## Competition of an Ap3A photoaffinity probe by excess unlabelled analogue in Escherichia coli lysate

To find proteins that bind the Ap3A part of a photoaffinity probe specifically, wild-type E. coli lysate was pre-incubated with a large excess of an unlabelled, non-hydrolysable Ap3A analogue before the labelled probe was added. The probe was then UV-crosslinked and captured on streptavidin. Proteins captured less in the presence of the competitor are likely to occupy a saturable Ap3A-binding site.

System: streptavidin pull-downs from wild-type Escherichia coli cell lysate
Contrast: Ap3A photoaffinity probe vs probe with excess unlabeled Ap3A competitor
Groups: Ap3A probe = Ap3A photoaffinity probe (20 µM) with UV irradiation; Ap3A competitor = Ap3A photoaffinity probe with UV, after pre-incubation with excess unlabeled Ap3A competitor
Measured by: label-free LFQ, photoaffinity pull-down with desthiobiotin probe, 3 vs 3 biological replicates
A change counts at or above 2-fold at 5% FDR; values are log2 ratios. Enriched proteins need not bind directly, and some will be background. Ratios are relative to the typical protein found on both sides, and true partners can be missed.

Of 258 proteins compared, 7 were enriched.

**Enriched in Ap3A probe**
cpdB 2',3'-cyclic-nucleotide 2'-phosphodiesterase/3'-nucleotidase  +6.8, 3/3 agree
cmk Cytidylate kinase  +4.5, 3/3 agree
apt Adenine phosphoribosyltransferase  +4.1, 3/3 agree
serC Phosphoserine aminotransferase  +4.0, 3/3 agree
tdh L-threonine 3-dehydrogenase  +3.2, 3/3 agree
folD Bifunctional protein FolD  +2.8, 3/3 agree
pgk Phosphoglycerate kinase  +2.2, 3/3 agree

Several competed proteins act on nucleotides. These include the nucleotidase CpdB, cytidylate kinase (cmk), adenine phosphoribosyltransferase (apt) and the ATP-using phosphoglycerate kinase (pgk).